Title: PA14_02020, Putative outer membrane porin in Pseudomonas aeruginosa

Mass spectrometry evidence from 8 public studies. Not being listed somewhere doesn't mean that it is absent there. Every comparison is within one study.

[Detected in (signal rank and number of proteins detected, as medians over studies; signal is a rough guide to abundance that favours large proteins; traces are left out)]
cultured cells — rank 910 of 2400 (7 studies, 320 to 1800)

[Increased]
3 h vs 1 h of growth, in Pseudomonas aeruginosa PA14 liquid cultures: 3-fold (n=4)

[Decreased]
nutrient-replete growth vs 48 h nitrogen starvation, in Pseudomonas aeruginosa UCBPP-PA14 cells in MOPS minimal medium: 1.6-fold (n=4)